**Arabidopsis thaliana GAUT9 (Probable galacturonosyltransferase 9) [Q9FWA4]**

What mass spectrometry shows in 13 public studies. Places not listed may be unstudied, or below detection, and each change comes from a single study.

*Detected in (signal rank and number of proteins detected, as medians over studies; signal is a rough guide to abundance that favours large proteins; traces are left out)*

- root [rank 2700 of 7100 (4 studies, 1200 to 3700)]
- seedling [rank 2500 of 4500 (4 studies, 450 to 3400)]
- whole plant [rank 2800 of 4900 (3 studies, 2700 to 5100)]
- cell suspension culture [rank 2800 of 4800 (1 study)]

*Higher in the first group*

- nitrogen starvation vs control with nitrogen, in atg5 knockout [Arabidopsis thaliana plants]: 1.9-fold (n=4)

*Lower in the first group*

- imbibed (48 h) vs after-ripened seeds, monosomal fraction [seeds of Arabidopsis thaliana accession Cvi-0]: 8.8-fold (n=3)
- Cvi-0 vs Col-0, imbibed seeds, monosomal fraction [seeds of Arabidopsis thaliana accession Cvi-0 vs seeds of Arabidopsis thaliana accession Col-0]: 6.2-fold (n=3)
- Cvi-0 vs Col-0, imbibed seeds, polysomal fraction [seeds of Arabidopsis thaliana accession Cvi-0 vs seeds of Arabidopsis thaliana accession Col-0]: 6.4-fold (n=3)